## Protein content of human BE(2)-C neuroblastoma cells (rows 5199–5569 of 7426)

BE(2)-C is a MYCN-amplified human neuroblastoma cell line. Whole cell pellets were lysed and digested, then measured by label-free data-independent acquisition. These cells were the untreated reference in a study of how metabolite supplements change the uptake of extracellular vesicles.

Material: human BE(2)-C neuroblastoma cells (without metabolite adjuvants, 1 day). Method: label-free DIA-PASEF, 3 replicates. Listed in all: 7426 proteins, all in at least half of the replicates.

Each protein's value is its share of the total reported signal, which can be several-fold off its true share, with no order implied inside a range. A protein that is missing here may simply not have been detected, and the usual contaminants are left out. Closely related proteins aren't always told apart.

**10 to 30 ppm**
- ABCB8 Mitochondrial potassium channel ATP-binding subunit
- ABCD1 ATP-binding cassette sub-family D member 1
- ABHD17B Alpha/beta hydrolase domain-containing protein 17B
- ACBD5 Acyl-CoA-binding domain-containing protein 5
- ACTR5 Actin-related protein 5
- ACTR8 Actin-related protein 8
- ADCY9 Adenylate cyclase type 9
- AGFG2 Arf-GAP domain and FG repeat-containing protein 2
- AGO1 Protein argonaute-1
- AKT2 RAC-beta serine/threonine-protein kinase
- ALKBH4 Alpha-ketoglutarate-dependent dioxygenase alkB homolog 4
- AMMECR1L AMMECR1-like protein
- ANAPC10 Anaphase-promoting complex subunit 10
- ANAPC16 Anaphase-promoting complex subunit 16
- ANKMY2 Ankyrin repeat and MYND domain-containing protein 2
- ANKRD46 Ankyrin repeat domain-containing protein 46
- APAF1 Apoptotic protease-activating factor 1
- APBA1 Amyloid-beta A4 precursor protein-binding family A member 1
- APBB1 Amyloid beta precursor protein binding family B member 1
- APBB2 Amyloid beta precursor protein binding family B member 2
- APOL2 Apolipoprotein L2
- APPL2 DCC-interacting protein 13-beta
- ARHGAP11A Rho GTPase-activating protein 11A
- ARHGAP5 Rho GTPase-activating protein 5
- ARHGEF11 Rho guanine nucleotide exchange factor 11
- ARID3A AT-rich interactive domain-containing protein 3A
- ARID4B AT-rich interactive domain-containing protein 4B
- ARK2N Protein ARK2N
- ARPIN Arpin
- ASPM Abnormal spindle-like microcephaly-associated protein
- ASRGL1 Isoaspartyl peptidase/L-asparaginase
- ATE1 Arginyl-tRNA--protein transferase 1
- ATG2B Autophagy-related protein 2 homolog B
- ATXN3 Ataxin-3
- ATXN7L2 Ataxin-7-like protein 2
- B3GNT2 N-acetyllactosaminide beta-1,3-N-acetylglucosaminyltransferase 2
- BBX HMG box transcription factor BBX
- BCAR3 Breast cancer anti-estrogen resistance protein 3
- BIRC2 Baculoviral IAP repeat-containing protein 2
- BLOC1S3 Biogenesis of lysosome-related organelles complex 1 subunit 3
- BLTP3A Bridge-like lipid transfer protein family member 3A
- BOD1 Biorientation of chromosomes in cell division protein 1
- BRAP BRCA1-associated protein
- BRD7 Bromodomain-containing protein 7
- BTBD1 BTB/POZ domain-containing protein 1
- C19orf47 Uncharacterized protein C19orf47
- C2orf69 Mitochondrial protein C2orf69
- CAMK1 Calcium/calmodulin-dependent protein kinase type 1
- CAMSAP3 Calmodulin-regulated spectrin-associated protein 3
- CARMIL1 F-actin-uncapping protein LRRC16A
- CARNMT1 Carnosine N-methyltransferase
- CASP7 Caspase-7
- CC2D1B Coiled-coil and C2 domain-containing protein 1B
- CCDC93 Coiled-coil domain-containing protein 93
- CCP110 Centriolar coiled-coil protein of 110 kDa
- CDC7 Cell division cycle 7-related protein kinase
- CDCA5 Sororin
- CDCA7L Cell division cycle-associated 7-like protein
- CDK17 Cyclin-dependent kinase 17
- CDR2 Cerebellar degeneration-related protein 2
- CDYL Chromodomain Y-like protein
- CEP78 Centrosomal protein of 78 kDa
- CHML Rab proteins geranylgeranyltransferase component A 2
- CHUK Inhibitor of nuclear factor kappa-B kinase subunit alpha
- CIAO3 Cytosolic iron-sulfur assembly component 3
- CINP Cyclin-dependent kinase 2-interacting protein
- CLEC3B Tetranectin
- CLK2 Dual specificity protein kinase CLK2
- CLK3 Dual specificity protein kinase CLK3
- CNN2 Calponin-2
- CNNM3 Metal transporter CNNM3
- CNOT6 CCR4-NOT transcription complex subunit 6
- CNPY4 Protein canopy homolog 4
- CRBN Protein cereblon
- CRLF3 Cytokine receptor-like factor 3
- CSRP1 Cysteine and glycine-rich protein 1
- CTTNBP2NL CTTNBP2 N-terminal-like protein
- CUEDC2 CUE domain-containing protein 2
- CXXC1 CXXC-type zinc finger protein 1
- CYP2U1 Cytochrome P450 2U1
- DAB2IP Disabled homolog 2-interacting protein
- DCAF1 DDB1- and CUL4-associated factor 1
- DCAF5 DDB1- and CUL4-associated factor 5
- DCP1A mRNA-decapping enzyme 1A
- DGCR8 Microprocessor complex subunit DGCR8
- DHRS7B Dehydrogenase/reductase SDR family member 7B
- DNAJB2 DnaJ homolog subfamily B member 2
- DNAJC25 DnaJ homolog subfamily C member 25
- DOLK Dolichol kinase
- DTX3 Probable E3 ubiquitin-protein ligase DTX3
- EHD3 EH domain-containing protein 3
- ELL RNA polymerase II elongation factor ELL
- ELP4 Elongator complex protein 4
- EMSY BRCA2-interacting transcriptional repressor EMSY
- ENTR1 Endosome-associated-trafficking regulator 1
- EPN2 Epsin-2
- ERBIN Erbin
- ERI1 3'-5' exoribonuclease 1
- ETFRF1 Electron transfer flavoprotein regulatory factor 1
- EXT2 Exostosin-2
- FAM120C Constitutive coactivator of PPAR-gamma-like protein 2
- FAM234A Protein FAM234A
- FAM8A1 Protein FAM8A1
- FANCD2 Fanconi anemia group D2 protein
- FBXO28 F-box only protein 28
- FBXW11 F-box/WD repeat-containing protein 11
- FMNL2 Formin-like protein 2
- FOXO3 Forkhead box protein O3
- FOXP1 Forkhead box protein P1
- FOXRED2 FAD-dependent oxidoreductase domain-containing protein 2
- FRY Protein furry homolog
- GGA3 ADP-ribosylation factor-binding protein GGA3
- GGT7 Glutathione hydrolase 7
- GIGYF1 GRB10-interacting GYF protein 1
- GLMN Glomulin
- GM2A Ganglioside GM2 activator
- GMDS GDP-mannose 4,6 dehydratase
- GNA12 Guanine nucleotide-binding protein subunit alpha-12
- GNPDA2 Glucosamine-6-phosphate deaminase 2
- GPATCH8 G patch domain-containing protein 8
- GPN1 GPN-loop GTPase 1
- GPS2 G protein pathway suppressor 2
- GRK6 G protein-coupled receptor kinase 6
- GTF2H3 General transcription factor IIH subunit 3
- HAUS4 HAUS augmin-like complex subunit 4
- HAUS7 HAUS augmin-like complex subunit 7
- HAUS8 HAUS augmin-like complex subunit 8
- HDAC6 Protein deacetylase HDAC6
- HDDC3 Guanosine-3',5'-bis(diphosphate) 3'-pyrophosphohydrolase MESH1
- HDHD2 Haloacid dehalogenase-like hydrolase domain-containing protein 2
- HEMK2 Methyltransferase HEMK2
- HEXIM2 Protein HEXIM2
- HIC2 Hypermethylated in cancer 2 protein
- HIF1AN Hypoxia-inducible factor 1-alpha inhibitor
- HJURP Holliday junction recognition protein
- HMCES Abasic site processing protein HMCES
- HMMR Hyaluronan mediated motility receptor
- HOXC8 Homeobox protein Hox-C8
- HSF2 Heat shock factor protein 2
- HSPBAP1 HSPB1-associated protein 1
- ICE2 Little elongation complex subunit 2
- INO80C INO80 complex subunit C
- INPPL1 Phosphatidylinositol 3,4,5-trisphosphate 5-phosphatase 2
- INSM2 Insulinoma-associated protein 2
- INTS15 Integrator complex subunit 15
- ITFG1 T-cell immunomodulatory protein
- ITPR2 Inositol 1,4,5-trisphosphate-gated calcium channel ITPR2
- JADE1 Protein Jade-1
- JADE3 Protein Jade-3
- JMY Junction-mediating and -regulatory protein
- KANSL1 KAT8 regulatory NSL complex subunit 1
- KANSL2 KAT8 regulatory NSL complex subunit 2
- KAT6A Histone acetyltransferase KAT6A
- KAT8 Histone acetyltransferase KAT8
- KATNA1 Katanin p60 ATPase-containing subunit A1
- KBTBD11 Kelch repeat and BTB domain-containing protein 11
- KBTBD2 Kelch repeat and BTB domain-containing protein 2
- KDM2B Lysine-specific demethylase 2B
- KDM3A Lysine-specific demethylase 3A
- KIF26A Kinesin-like protein KIF26A
- KIFAP3 Kinesin-associated protein 3
- KIN DNA/RNA-binding protein KIN17
- KLHL11 Kelch-like protein 11
- KLHL26 Kelch-like protein 26
- KMT2D Histone-lysine N-methyltransferase 2D
- KRIT1 Krev interaction trapped protein 1
- KTI12 Protein KTI12 homolog
- LDLR Low-density lipoprotein receptor
- LENG1 Leukocyte receptor cluster member 1
- LIMD1 LIM domain-containing protein 1
- LRRC20 Leucine-rich repeat-containing protein 20
- LRRC8C Volume-regulated anion channel subunit LRRC8C
- LZTFL1 Leucine zipper transcription factor-like protein 1
- MAD2L1BP MAD2L1-binding protein
- MAGED4 Melanoma-associated antigen D4
- MAGI3 Membrane-associated guanylate kinase, WW and PDZ domain-containing protein 3
- MAP3K1 Mitogen-activated protein kinase kinase kinase 1
- MAP4K4 Mitogen-activated protein kinase kinase kinase kinase 4
- MAPKAPK2 MAP kinase-activated protein kinase 2
- MBD2 Methyl-CpG-binding domain protein 2
- MBOAT7 Membrane-bound acylglycerophosphatidylinositol O-acyltransferase MBOAT7
- MBTD1 MBT domain-containing protein 1
- MCM10 Protein MCM10 homolog
- MED24 Mediator of RNA polymerase II transcription subunit 24
- METAP1D Methionine aminopeptidase 1D, mitochondrial
- METTL26 Methyltransferase-like 26
- MGAT1 Alpha-1,3-mannosyl-glycoprotein 2-beta-N-acetylglucosaminyltransferase
- MGMT Methylated-DNA--protein-cysteine methyltransferase
- MID1IP1 Mid1-interacting protein 1
- MIS12 Protein MIS12 homolog
- MMAA Methylmalonic aciduria type A protein, mitochondrial
- MON1B Vacuolar fusion protein MON1 homolog B
- MORC3 MORC family CW-type zinc finger protein 3
- MRS2 Magnesium transporter MRS2 homolog, mitochondrial
- MRTFB Myocardin-related transcription factor B
- MSL1 Male-specific lethal 1 homolog
- MSN Moesin
- MT-CO3 Cytochrome c oxidase subunit 3
- MTERF1 Transcription termination factor 1, mitochondrial
- MTFR1L Mitochondrial fission regulator 1-like
- MTMR1 Phosphatidylinositol-3-phosphate phosphatase MTMR1
- MTNAP1 Mitochondrial nucleoid-associated protein 1
- MVK Mevalonate kinase
- MYRIP Rab effector MyRIP
- NCK2 Cytoplasmic protein NCK2
- NCOA6 Nuclear receptor coactivator 6
- NCOR2 Nuclear receptor corepressor 2
- NDUFB1 NADH dehydrogenase [ubiquinone] 1 beta subcomplex subunit 1
- NEK7 Serine/threonine-protein kinase Nek7
- NFRKB Nuclear factor related to kappa-B-binding protein
- NME6 Nucleoside diphosphate kinase 6
- NSL1 Kinetochore-associated protein NSL1 homolog
- NUB1 NEDD8 ultimate buster 1
- NUDT15 Nucleotide triphosphate diphosphatase NUDT15
- NUF2 Kinetochore protein Nuf2
- ORC6 Origin recognition complex subunit 6
- OSTF1 Osteoclast-stimulating factor 1
- OTUD4 OTU domain-containing protein 4
- PAN2 PAN2-PAN3 deadenylation complex catalytic subunit PAN2
- PARD3 Partitioning defective 3 homolog
- PARVB Beta-parvin
- PASK PAS domain-containing serine/threonine-protein kinase
- PBX3 Pre-B-cell leukemia transcription factor 3
- PDK2 [Pyruvate dehydrogenase (acetyl-transferring)] kinase isozyme 2, mitochondrial
- PEA15 Astrocytic phosphoprotein PEA-15
- PEX1 Peroxisomal ATPase PEX1
- PHF20L1 PHD finger protein 20-like protein 1
- PHLDB1 Pleckstrin homology-like domain family B member 1
- PI4KB Phosphatidylinositol 4-kinase beta
- PISD Phosphatidylserine decarboxylase proenzyme, mitochondrial
- PKP4 Plakophilin-4
- PLD6 Mitochondrial cardiolipin hydrolase
- PLEKHH3 Pleckstrin homology domain-containing family H member 3
- POMGNT2 Protein O-linked-mannose beta-1,4-N-acetylglucosaminyltransferase 2
- POP5 Ribonuclease P/MRP protein subunit POP5
- PPP1R11 E3 ubiquitin-protein ligase PPP1R11
- PPP4R3B Serine/threonine-protein phosphatase 4 regulatory subunit 3B
- PRKAA2 5'-AMP-activated protein kinase catalytic subunit alpha-2
- PRKAB2 5'-AMP-activated protein kinase subunit beta-2
- PRXL2B Prostamide/prostaglandin F synthase
- PSD3 PH and SEC7 domain-containing protein 3
- PTCD2 Pentatricopeptide repeat-containing protein 2, mitochondrial
- PTPN13 Tyrosine-protein phosphatase non-receptor type 13
- PTPN2 Tyrosine-protein phosphatase non-receptor type 2
- PXMP4 Peroxisomal membrane protein 4
- RAB29 Ras-related protein Rab-7L1
- RABGAP1L Rab GTPase-activating protein 1-like
- RAD51 DNA repair protein RAD51 homolog 1
- RALGAPA2 Ral GTPase-activating protein subunit alpha-2
- RANBP17 Ran-binding protein 17
- RBFA Putative ribosome-binding factor A, mitochondrial
- REEP3 Receptor expression-enhancing protein 3
- RELCH RAB11-binding protein RELCH
- RENBP N-acylglucosamine 2-epimerase
- RERE Arginine-glutamic acid dipeptide repeats protein
- RGS10 Regulator of G-protein signaling 10
- RNASEH1 Ribonuclease H1
- RNF123 E3 ubiquitin-protein ligase RNF123
- RNF34 E3 ubiquitin-protein ligase RNF34
- ROBO2 Roundabout homolog 2
- RPS6KB1 Ribosomal protein S6 kinase beta-1
- RRN3 RNA polymerase I-specific transcription initiation factor RRN3
- RSBN1 Lysine-specific demethylase 9
- RSRC1 Serine/Arginine-related protein 53
- RXRB Retinoic acid receptor RXR-beta
- RYBP RING1 and YY1-binding protein
- S100A4 Protein S100-A4
- SARAF Store-operated calcium entry-associated regulatory factor
- SBF2 Myotubularin-related protein 13
- SCAI Protein SCAI
- SCARF2 Scavenger receptor class F member 2
- SDF2 Stromal cell-derived factor 2
- SELENBP1 Methanethiol oxidase
- SELENOO Protein adenylyltransferase SelO, mitochondrial
- SELENOS Selenoprotein S
- SETD1A Histone-lysine N-methyltransferase SETD1A
- SFT2D2 Vesicle transport protein SFT2B
- SGF29 SAGA-associated factor 29
- SH3BP1 SH3 domain-binding protein 1
- SHPRH E3 ubiquitin-protein ligase SHPRH
- SIRT1 NAD-dependent protein deacetylase sirtuin-1
- SIRT6 NAD-dependent protein deacylase sirtuin-6
- SLC12A6 Solute carrier family 12 member 6
- SLC1A4 Neutral amino acid transporter A
- SNCA Alpha-synuclein
- SNX32 Sorting nexin-32
- SNX7 Sorting nexin-7
- SOS1 Son of sevenless homolog 1
- SP3 Transcription factor Sp3
- SPARC SPARC
- SPATA20 Spermatogenesis-associated protein 20
- SPRED2 Sprouty-related, EVH1 domain-containing protein 2
- SPTY2D1 Protein SPT2 homolog
- SREBF2 Sterol regulatory element-binding protein 2
- SRGAP2 SLIT-ROBO Rho GTPase-activating protein 2
- ST7 Suppressor of tumorigenicity 7 protein
- STK10 Serine/threonine-protein kinase 10
- STK3 Serine/threonine-protein kinase 3
- STK4 Serine/threonine-protein kinase 4
- SUPT7L STAGA complex 65 subunit gamma
- SWAP70 Switch-associated protein 70
- SYF2 Pre-mRNA-splicing factor SYF2
- TAF1C TATA box-binding protein-associated factor RNA polymerase I subunit C
- TAF4 Transcription initiation factor TFIID subunit 4
- TAF5L TAF5-like RNA polymerase II p300/CBP-associated factor-associated factor 65 kDa subunit 5L
- TAF6L TAF6-like RNA polymerase II p300/CBP-associated factor-associated factor 65 kDa subunit 6L
- TAF7 Transcription initiation factor TFIID subunit 7
- TANC1 Protein TANC1
- TAOK3 Serine/threonine-protein kinase TAO3
- TAPBP Tapasin
- TBC1D16 TBC1 domain family member 16
- TBCEL Tubulin-specific chaperone cofactor E-like protein
- TCTN3 Tectonic-3
- TECPR2 Tectonin beta-propeller repeat-containing protein 2
- TEX2 Testis-expressed protein 2
- TFAP4 Transcription factor AP-4
- TGFBR1 TGF-beta receptor type-1
- THAP12 52 kDa repressor of the inhibitor of the protein kinase
- THSD7A Thrombospondin type-1 domain-containing protein 7A
- TIMM9 Mitochondrial import inner membrane translocase subunit Tim9
- TLE5 TLE family member 5
- TLK1 Serine/threonine-protein kinase tousled-like 1
- TNRC6B Trinucleotide repeat-containing gene 6B protein
- TOP3A DNA topoisomerase 3-alpha
- TRAFD1 TRAF-type zinc finger domain-containing protein 1
- TRAPPC8 Trafficking protein particle complex subunit 8
- TRAPPC9 Trafficking protein particle complex subunit 9
- TRIM13 E3 ubiquitin-protein ligase TRIM13
- TRIM46 Tripartite motif-containing protein 46
- TRIP10 Cdc42-interacting protein 4
- TRIT1 tRNA dimethylallyltransferase
- TRMT61B tRNA (adenine(58)-N(1))-methyltransferase, mitochondrial
- TSC2 Tuberin
- TSC22D1 TSC22 domain family protein 1
- TSPAN15 Tetraspanin-15
- TTC17 Tetratricopeptide repeat protein 17
- TTC7B Tetratricopeptide repeat protein 7B
- TWNK Twinkle mtDNA helicase
- TYK2 Non-receptor tyrosine-protein kinase TYK2
- UBXN8 UBX domain-containing protein 8
- UNC13A Protein unc-13 homolog A
- USP19 Ubiquitin carboxyl-terminal hydrolase 19
- USP34 Ubiquitin carboxyl-terminal hydrolase 34
- VASN Vasorin
- VPS41 Vacuolar protein sorting-associated protein 41 homolog
- VPS50 Syndetin
- WASHC3 WASH complex subunit 3
- WDFY2 WD repeat and FYVE domain-containing protein 2
- WDR35 WD repeat-containing protein 35
- WDR37 WD repeat-containing protein 37
- WDR44 WD repeat-containing protein 44
- WDR47 WD repeat-containing protein 47
- WDR59 GATOR2 complex protein WDR59
- WDR7 WD repeat-containing protein 7
- WDR73 Integrator complex assembly factor WDR73
- WDR91 WD repeat-containing protein 91
- WNK4 Serine/threonine-protein kinase WNK4
- XIAP E3 ubiquitin-protein ligase XIAP
- YBEY Endoribonuclease YbeY
- ZCCHC9 Zinc finger CCHC domain-containing protein 9
- ZCRB1 Zinc finger CCHC-type and RNA-binding motif-containing protein 1
- ZFAND1 AN1-type zinc finger protein 1
- ZFHX4 Zinc finger homeobox protein 4
- ZFYVE16 Zinc finger FYVE domain-containing protein 16
- ZKSCAN8 Zinc finger protein with KRAB and SCAN domains 8
- ZNF106 Zinc finger protein 106
- ZNF280D Zinc finger protein 280D
- ZNF330 Zinc finger protein 330
- ZNF384 Zinc finger protein 384
- ZWINT Outer kinetochore KNL1 complex subunit ZWINT
- ZYG11B Protein zyg-11 homolog B